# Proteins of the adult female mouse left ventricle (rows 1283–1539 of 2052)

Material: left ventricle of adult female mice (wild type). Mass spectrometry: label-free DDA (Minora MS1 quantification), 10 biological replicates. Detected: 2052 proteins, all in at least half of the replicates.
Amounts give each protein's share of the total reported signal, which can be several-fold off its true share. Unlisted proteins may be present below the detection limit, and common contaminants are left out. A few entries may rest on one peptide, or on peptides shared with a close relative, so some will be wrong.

1283. Serpinb9 – Leukocyte elastase inhibitor [7.8 ppm]
1284. Nek7 – Serine/threonine-protein kinase Nek7 [7.8 ppm]
1285. Upf1 – Regulator of nonsense transcripts 1 [7.8 ppm]
1286. Ppp1r14c – Protein phosphatase 1 regulatory subunit 14C [7.8 ppm]
1287. Clip1 – CAP-Gly domain-containing linker protein 1 [7.8 ppm]
1288. Hopx – Homeodomain-only protein [7.7 ppm]
1289. Amacr – Alpha-methylacyl-CoA racemase [7.7 ppm]
1290. Mterf2 – Transcription termination factor 2, mitochondrial [7.7 ppm]
1291. Igkv1-35 – Immunoglobulin kappa variable 1-35 [7.7 ppm]
1292. Ppid – Peptidyl-prolyl cis-trans isomerase D [7.7 ppm]
1293. Dnaja4 – DnaJ homolog subfamily A member 4 [7.6 ppm]
1294. Gars1 – Glycine--tRNA ligase [7.5 ppm]
1295. Mmab – Corrinoid adenosyltransferase MMAB [7.5 ppm]
1296. Lypla2 – Acyl-protein thioesterase 2 [7.5 ppm]
1297. Inhca – Inhibitor of carbonic anhydrase [7.5 ppm]
1298. Vcan – Versican core protein [7.4 ppm]
1299. Emd – Emerin [7.4 ppm]
1300. Atpaf2 – ATP synthase mitochondrial F1 complex assembly factor 2 [7.4 ppm]
1301. Nudc – Nuclear migration protein nudC [7.3 ppm]
1302. Sh3bgrl3 – SH3 domain-binding glutamic acid-rich-like protein 3 [7.3 ppm]
1303. Cops2 – COP9 signalosome complex subunit 2 [7.3 ppm]
1304. Tppp – Tubulin polymerization-promoting protein [7.3 ppm]
1305. Mrps21 – Small ribosomal subunit protein bS21m [7.3 ppm]
1306. Pam – Peptidyl-glycine alpha-amidating monooxygenase [7.3 ppm]
1307. Rpl31 – 60S ribosomal protein L31 [7.3 ppm]
1308. Dhodh – Dihydroorotate dehydrogenase (quinone), mitochondrial [7.2 ppm]
1309. Dhrs7 – Dehydrogenase/reductase SDR family member 7 [7.2 ppm]
1310. Dmac2l – ATP synthase subunit s, mitochondrial [7.2 ppm]
1311. Ndufaf5 – Arginine-hydroxylase NDUFAF5, mitochondrial [7.2 ppm]
1312. Pon1 – Serum paraoxonase/arylesterase 1 [7.2 ppm]
1313. Cnbp – CCHC-type zinc finger nucleic acid binding protein [7.1 ppm]
1314. Ctbp1 – C-terminal-binding protein 1 [7.1 ppm]
1315. Serpina6 – Corticosteroid-binding globulin [7.1 ppm]
1316. Arpc5 – Actin-related protein 2/3 complex subunit 5 [7 ppm]
1317. Isoc1 – Isochorismatase domain-containing protein 1 [7 ppm]
1318. Arpc2 – Actin-related protein 2/3 complex subunit 2 [7 ppm]
1319. Stx12 – Syntaxin-12 [7 ppm]
1320. Tpd52l2 – Tumor protein D54 [7 ppm]
1321. Fgf1 – Fibroblast growth factor 1 [7 ppm]
1322. B2m – Beta-2-microglobulin [6.9 ppm]
1323. Txndc17 – Thioredoxin domain-containing protein 17 [6.9 ppm]
1324. Marcks – Myristoylated alanine-rich C-kinase substrate [6.9 ppm]
1325. Rad23b – UV excision repair protein RAD23 homolog B [6.9 ppm]
1326. Dsc2 – Desmocollin-2 [6.8 ppm]
1327. Speg – Striated muscle-specific serine/threonine-protein kinase [6.8 ppm]
1328. Chchd6 – MICOS complex subunit Mic25 [6.8 ppm]
1329. Plek – Pleckstrin [6.7 ppm]
1330. Flnb – Filamin-B [6.7 ppm]
1331. Nit1 – Deaminated glutathione amidase [6.7 ppm]
1332. Erh – Enhancer of rudimentary homolog [6.7 ppm]
1333. Rbm3 – RNA-binding protein 3 [6.6 ppm]
1334. Dnajb4 – DnaJ homolog subfamily B member 4 [6.6 ppm]
1335. Arhgdib – Rho GDP-dissociation inhibitor 2 [6.6 ppm]
1336. Mrps15 – Small ribosomal subunit protein uS15m [6.6 ppm]
1337. Cyrib – CYFIP-related Rac1 interactor B [6.6 ppm]
1338. Ighv1-82 – Immunoglobulin heavy variable 1-82 [6.6 ppm]
1339. Mtarc2 – Mitochondrial amidoxime reducing component 2 [6.6 ppm]
1340. Acot1 – Acyl-coenzyme A thioesterase 1 [6.6 ppm]
1341. Hprt1 – Hypoxanthine-guanine phosphoribosyltransferase [6.6 ppm]
1342. Hdhd2 – Haloacid dehalogenase-like hydrolase domain-containing protein 2 [6.6 ppm]
1343. Clpb – Caseinolytic peptidase B protein homolog [6.5 ppm]
1344. Prkaca – cAMP-dependent protein kinase catalytic subunit alpha [6.5 ppm]
1345. Arf4 – ADP-ribosylation factor 4 [6.5 ppm]
1346. Pea15 – Astrocytic phosphoprotein PEA-15 [6.5 ppm]
1347. Rcsd1 – CapZ-interacting protein [6.5 ppm]
1348. Mrps31 – Small ribosomal subunit protein mS31 [6.4 ppm]
1349. Ptges3 – Prostaglandin E synthase 3 [6.4 ppm]
1350. Poldip2 – Polymerase delta-interacting protein 2 [6.4 ppm]
1351. Gng5 – Guanine nucleotide-binding protein G(I)/G(S)/G(O) subunit gamma-5 [6.4 ppm]
1352. Lars1 – Leucine--tRNA ligase, cytoplasmic [6.4 ppm]
1353. Bola1 – BolA-like protein 1 [6.3 ppm]
1354. Tmed2 – Transmembrane emp24 domain-containing protein 2 [6.3 ppm]
1355. Mapre2 – Microtubule-associated protein RP/EB family member 2 [6.3 ppm]
1356. Sec13 – Protein SEC13 homolog [6.3 ppm]
1357. Actr1b – Beta-centractin [6.2 ppm]
1358. Nudt3 – Diphosphoinositol polyphosphate phosphohydrolase 1 [6.2 ppm]
1359. Pelo – Protein pelota homolog [6.2 ppm]
1360. Cdipt – CDP-diacylglycerol--inositol 3-phosphatidyltransferase [6.2 ppm]
1361. Pcyt1a – Choline-phosphate cytidylyltransferase A [6.2 ppm]
1362. Xpnpep1 – X-prolyl aminopeptidase (Aminopeptidase P) 1, soluble, isoform CRA_b [6.2 ppm]
1363. Gps1 – COP9 signalosome complex subunit 1 [6.2 ppm]
1364. Nudt8 – Mitochondrial coenzyme A diphosphatase NUDT8 [6.1 ppm]
1365. Mvp – Major vault protein [6 ppm]
1366. Fn3k – Fructosamine-3-kinase [6 ppm]
1367. Cyp24a1 – 1,25-dihydroxyvitamin D(3) 24-hydroxylase, mitochondrial [6 ppm]
1368. Serping1 – Plasma protease C1 inhibitor [6 ppm]
1369. Mrps9 – Small ribosomal subunit protein uS9m [6 ppm]
1370. Rtn4 – Reticulon-4 [6 ppm]
1371. Psmb7 – Proteasome subunit beta type-7 [5.9 ppm]
1372. Usp4 – Ubiquitin carboxyl-terminal hydrolase 4 [5.9 ppm]
1373. Enoph1 – Enolase-phosphatase E1 [5.9 ppm]
1374. Sec23a – Protein transport protein Sec23A [5.9 ppm]
1375. Bzw2 – eIF5-mimic protein 1 [5.9 ppm]
1376. Ndufaf7 – Protein arginine methyltransferase NDUFAF7, mitochondrial [5.9 ppm]
1377. Kpna4 – Importin subunit alpha-3 [5.8 ppm]
1378. Efhd2 – EF-hand domain-containing protein D2 [5.8 ppm]
1379. Camk2g – Calcium/calmodulin-dependent protein kinase type II subunit gamma [5.8 ppm]
1380. QNG1 – Queuosine 5'-phosphate N-glycosylase/hydrolase [5.8 ppm]
1381. Myh14 – Myosin-14 [5.7 ppm]
1382. Rpn2 – Dolichyl-diphosphooligosaccharide--protein glycosyltransferase subunit 2 [5.7 ppm]
1383. Khdrbs1 – KH domain-containing, RNA-binding, signal transduction-associated protein 1 [5.7 ppm]
1384. Atp10b – Phospholipid-transporting ATPase VB [5.7 ppm]
1385. Vamp3 – Vesicle-associated membrane protein 3 [5.7 ppm]
1386. Fxr1 – RNA-binding protein FXR1 [5.7 ppm]
1387. Ppp1r2 – Protein phosphatase inhibitor 2 [5.7 ppm]
1388. Myot – Myotilin [5.6 ppm]
1389. Hp1bp3 – Heterochromatin protein 1-binding protein 3 [5.6 ppm]
1390. Hdac5 – Histone deacetylase 5 [5.6 ppm]
1391. Tmlhe – Trimethyllysine dioxygenase, mitochondrial [5.6 ppm]
1392. Lama3 – Laminin subunit alpha-3 [5.6 ppm]
1393. Itgb3 – Integrin beta-3 [5.6 ppm]
1394. Mat2a – S-adenosylmethionine synthase isoform type-2 [5.6 ppm]
1395. Strap – Serine-threonine kinase receptor-associated protein [5.6 ppm]
1396. Nme1 – Nucleoside diphosphate kinase A [5.5 ppm]
1397. Comtd1 – Catechol O-methyltransferase domain-containing protein 1 [5.5 ppm]
1398. Mff – Mitochondrial fission factor [5.5 ppm]
1399. Ssb – Lupus La protein homolog [5.5 ppm]
1400. Khsrp – Far upstream element-binding protein 2 [5.5 ppm]
1401. Slirp – SRA stem-loop-interacting RNA-binding protein, mitochondrial [5.5 ppm]
1402. Glul – Glutamine synthetase [5.5 ppm]
1403. Bri3bp – BRI3-binding protein [5.5 ppm]
1404. Dmac1 – Distal membrane-arm assembly complex protein 1 [5.4 ppm]
1405. Mrps23 – Small ribosomal subunit protein mS23 [5.4 ppm]
1406. Tbcb – Tubulin-folding cofactor B [5.4 ppm]
1407. Cops6 – COP9 signalosome complex subunit 6 [5.4 ppm]
1408. Mrpl22 – Large ribosomal subunit protein uL22m [5.4 ppm]
1409. Top1 – DNA topoisomerase 1 [5.3 ppm]
1410. Chchd4 – Mitochondrial intermembrane space import and assembly protein 40 [5.3 ppm]
1411. Eif4g2 – Eukaryotic translation initiation factor 4 gamma 2 [5.3 ppm]
1412. Nrap – Nebulin-related-anchoring protein [5.3 ppm]
1413. Map3k19 – Mitogen-activated protein kinase kinase kinase 19 [5.3 ppm]
1414. Snrpd3 – Small nuclear ribonucleoprotein Sm D3 [5.2 ppm]
1415. Fitm1 – Fat storage-inducing transmembrane protein 1 [5.2 ppm]
1416. Plekhh3 – Pleckstrin homology domain-containing family H member 3 [5.2 ppm]
1417. Eif3k – Eukaryotic translation initiation factor 3 subunit K [5.2 ppm]
1418. Dynll1 – Dynein light chain 1, cytoplasmic [5.1 ppm]
1419. Rab12 – Ras-related protein Rab-12 [5.1 ppm]
1420. C9 – Complement component 9 [5.1 ppm]
1421. Etfrf1 – Electron transfer flavoprotein regulatory factor 1 [5.1 ppm]
1422. Ptgds – Prostaglandin-H2 D-isomerase [5.1 ppm]
1423. Nap1l1 – Nucleosome assembly protein 1-like 1 [5.1 ppm]
1424. Hscb – Iron-sulfur cluster co-chaperone protein HscB, mitochondrial [5.1 ppm]
1425. Tat – Tyrosine aminotransferase [5.1 ppm]
1426. Mrpl37 – Large ribosomal subunit protein mL37 [5.1 ppm]
1427. Ccdc51 – Mitochondrial potassium channel [5 ppm]
1428. Mpp1 – 55 kDa erythrocyte membrane protein [5 ppm]
1429. Timm10 – Mitochondrial import inner membrane translocase subunit Tim10 [5 ppm]
1430. Galm – Galactose mutarotase [5 ppm]
1431. Guk1 – Guanylate kinase [5 ppm]
1432. Rbpms – RNA-binding protein with multiple splicing [5 ppm]
1433. Ppip5k2 – Inositol hexakisphosphate and diphosphoinositol-pentakisphosphate kinase 2 [5 ppm]
1434. Psmb3 – Proteasome subunit beta type-3 [5 ppm]
1435. Fh1 – Fumarate hydratase 1 [5 ppm]
1436. Cse1l – Exportin-2 [4.9 ppm]
1437. Mecp2 – Methyl-CpG-binding protein 2 [4.9 ppm]
1438. Ppt1 – Palmitoyl-protein thioesterase 1 [4.9 ppm]
1439. Stx8 – Syntaxin-8 [4.9 ppm]
1440. Cdv3 – Protein CDV3 [4.9 ppm]
1441. Chp1 – Calcineurin B homologous protein 1 [4.9 ppm]
1442. Tigar – Fructose-2,6-bisphosphatase TIGAR [4.9 ppm]
1443. Itga1 – Integrin alpha-1 [4.9 ppm]
1444. Trdn – Triadin [4.9 ppm]
1445. Gstm5 – Glutathione S-transferase Mu 5 [4.8 ppm]
1446. Pcp4l1 – Purkinje cell protein 4-like protein 1 [4.8 ppm]
1447. Gsr – Glutathione reductase, mitochondrial [4.8 ppm]
1448. Igkv3-7 – Immunoglobulin kappa variable 3-7 [4.8 ppm]
1449. Copa – Coatomer subunit alpha [4.8 ppm]
1450. Uqcc2 – Ubiquinol-cytochrome c reductase complex assembly factor 2 [4.8 ppm]
1451. Cav2 – Caveolin-2 [4.8 ppm]
1452. Romo1 – Reactive oxygen species modulator 1 [4.8 ppm]
1453. Gmps – GMP synthase [glutamine-hydrolyzing] [4.8 ppm]
1454. Atp2b1 – Plasma membrane calcium-transporting ATPase 1 [4.8 ppm]
1455. Lpp – Lipoma-preferred partner homolog [4.8 ppm]
1456. Klhl41 – Kelch-like protein 41 [4.8 ppm]
1457. Phlpp2 – PH domain leucine-rich repeat-containing protein phosphatase 2 [4.7 ppm]
1458. Lyrm9 – LYR motif-containing protein 9 [4.7 ppm]
1459. Pycard – Apoptosis-associated speck-like protein containing a CARD [4.7 ppm]
1460. Dcps – m7GpppX diphosphatase [4.7 ppm]
1461. Chchd7 – Coiled-coil-helix-coiled-coil-helix domain-containing protein 7 [4.7 ppm]
1462. Blmh – Bleomycin hydrolase [4.7 ppm]
1463. Txn2 – Thioredoxin, mitochondrial [4.7 ppm]
1464. Slc44a2 – Choline transporter-like protein 2 [4.7 ppm]
1465. Srsf2 – Serine/arginine-rich splicing factor 2 [4.7 ppm]
1466. Tha1 – L-threonine aldolase [4.7 ppm]
1467. Cnpy2 – Protein canopy homolog 2 [4.6 ppm]
1468. Nucb1 – Nucleobindin-1 [4.6 ppm]
1469. Ap2a1 – AP-2 complex subunit alpha-1 [4.6 ppm]
1470. Eif4g1 – Eukaryotic translation initiation factor 4 gamma 1 [4.6 ppm]
1471. Rab3a – Ras-related protein Rab-3A [4.6 ppm]
1472. Hspa4l – Heat shock 70 kDa protein 4L [4.6 ppm]
1473. Lyrm4 – LYR motif-containing protein 4 [4.6 ppm]
1474. Nudt7 – Peroxisomal coenzyme A diphosphatase NUDT7 [4.5 ppm]
1475. Trip10 – Cdc42-interacting protein 4 [4.5 ppm]
1476. Vps29 – Vacuolar protein sorting-associated protein 29 [4.5 ppm]
1477. Sco1 – Protein SCO1 homolog, mitochondrial [4.5 ppm]
1478. Mrps30 – Large ribosomal subunit protein mL65 [4.5 ppm]
1479. Ces1b – Carboxylic ester hydrolase [4.5 ppm]
1480. Surf4 – Surfeit locus protein 4 [4.5 ppm]
1481. S100a13 – Protein S100-A13 [4.5 ppm]
1482. Nsf – Vesicle-fusing ATPase [4.5 ppm]
1483. Fah – Fumarylacetoacetase [4.4 ppm]
1484. Abcd3 – ATP-binding cassette sub-family D member 3 [4.4 ppm]
1485. Ybx3 – Y-box-binding protein 3 [4.4 ppm]
1486. Sacm1l – Phosphatidylinositol-3-phosphatase SAC1 [4.4 ppm]
1487. Cpped1 – Serine/threonine-protein phosphatase CPPED1 [4.4 ppm]
1488. Sun2 – SUN domain-containing protein 2 [4.4 ppm]
1489. Dbnl – Drebrin-like protein [4.4 ppm]
1490. Purb – Transcriptional regulator protein Pur-beta [4.3 ppm]
1491. Arpc3 – Actin-related protein 2/3 complex subunit 3 [4.3 ppm]
1492. Uso1 – General vesicular transport factor p115 [4.2 ppm]
1493. Sept11 – Septin 11, isoform CRA_b [4.2 ppm]
1494. Tom1l2 – TOM1-like protein 2 [4.2 ppm]
1495. Tpp1 – Tripeptidyl-peptidase 1 [4.2 ppm]
1496. Rars1 – Arginine--tRNA ligase, cytoplasmic [4.2 ppm]
1497. Nlrx1 – NLR family member X1 [4.2 ppm]
1498. Cltb – Clathrin light chain B [4.1 ppm]
1499. Kank2 – KN motif and ankyrin repeat domain-containing protein 2 [4.1 ppm]
1500. Arpp19 – cAMP-regulated phosphoprotein 19 [4.1 ppm]
1501. Gm20425 – Predicted gene 20425 [4.1 ppm]
1502. Abce1 – ATP-binding cassette sub-family E member 1 [4.1 ppm]
1503. Pam16 – Mitochondrial import inner membrane translocase subunit TIM16 [4.1 ppm]
1504. Pdcd5 – Programmed cell death protein 5 [4.1 ppm]
1505. Denr – Density-regulated protein [4 ppm]
1506. Bag2 – BAG family molecular chaperone regulator 2 [4 ppm]
1507. Serpina1e – Alpha-1-antitrypsin 1-5 [4 ppm]
1508. Maip1 – m-AAA protease-interacting protein 1, mitochondrial [4 ppm]
1509. Ide – Insulin-degrading enzyme [4 ppm]
1510. Gls – Glutaminase kidney isoform, mitochondrial [4 ppm]
1511. Cyb5r1 – NADH-cytochrome b5 reductase 1 [4 ppm]
1512. Eif5 – Eukaryotic translation initiation factor 5 [4 ppm]
1513. Ostf1 – Osteoclast-stimulating factor 1 [4 ppm]
1514. Rpl36 – Large ribosomal subunit protein eL36 [4 ppm]
1515. Mrpl41 – Large ribosomal subunit protein mL41 [4 ppm]
1516. Coa6 – Cytochrome c oxidase assembly factor 6 homolog [4 ppm]
1517. Psmd12 – 26S proteasome non-ATPase regulatory subunit 12 [4 ppm]
1518. Sirt3 – NAD-dependent protein deacetylase sirtuin-3 [3.9 ppm]
1519. Cbx3 – Cbx3 protein [3.9 ppm]
1520. Agrn – Agrin [3.9 ppm]
1521. Eif3l – Eukaryotic translation initiation factor 3 subunit L [3.9 ppm]
1522. Trim33 – E3 ubiquitin-protein ligase TRIM33 [3.9 ppm]
1523. Inpp1 – Inositol polyphosphate 1-phosphatase [3.9 ppm]
1524. Mcat – Malonyl-CoA-acyl carrier protein transacylase, mitochondrial [3.9 ppm]
1525. Hdhd5 – Haloacid dehalogenase-like hydrolase domain-containing 5 [3.9 ppm]
1526. Pdpr – Pyruvate dehydrogenase phosphatase regulatory subunit, mitochondrial [3.9 ppm]
1527. Pkig – cAMP-dependent protein kinase inhibitor gamma [3.8 ppm]
1528. Eif3e – Eukaryotic translation initiation factor 3 subunit E [3.8 ppm]
1529. Rpl21 – Large ribosomal subunit protein eL21 [3.8 ppm]
1530. Lama5 – Laminin subunit alpha-5 [3.8 ppm]
1531. Cndp1 – Beta-Ala-His dipeptidase [3.8 ppm]
1532. Chmp4b – Charged multivesicular body protein 4b [3.8 ppm]
1533. Picalm – Phosphatidylinositol-binding clathrin assembly protein [3.8 ppm]
1534. Ssr1 – Translocon-associated protein subunit alpha [3.7 ppm]
1535. Atp6v1a – V-type proton ATPase catalytic subunit A [3.7 ppm]
1536. Col2a1 – Collagen alpha-1(II) chain [3.7 ppm]
1537. Pnpo – Pyridoxine-5'-phosphate oxidase [3.7 ppm]
1538. Sgta – Small glutamine-rich tetratricopeptide repeat-containing protein alpha [3.7 ppm]
1539. Tinagl1 – Tubulointerstitial nephritis antigen-like [3.7 ppm]